non-specific protein-tyrosine kinase (LOC_Os03g62700) in Oryza sativa

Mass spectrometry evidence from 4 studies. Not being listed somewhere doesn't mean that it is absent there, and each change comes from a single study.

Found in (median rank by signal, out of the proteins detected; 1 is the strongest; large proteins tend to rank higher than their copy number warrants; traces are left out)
- leaf (Oryza sativa with Magnaporthe oryzae) | rank 480 of 2300 (1 study)
- shoot | rank 1200 of 4300 (1 study)
- shoot (Oryza sativa with Rhizoctonia solani) | rank 1200 of 4300 (1 study)
- leaf | rank 1000 of 2900 (3 studies, 480 to 2300)

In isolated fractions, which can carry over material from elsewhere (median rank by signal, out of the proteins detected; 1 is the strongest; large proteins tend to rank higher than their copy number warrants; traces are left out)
- shoot, extracellular vesicles | rank 230 of 3900 (1 study)
- shoot, extracellular vesicles (Oryza sativa with Rhizoctonia solani) | rank 240 of 3300 (1 study)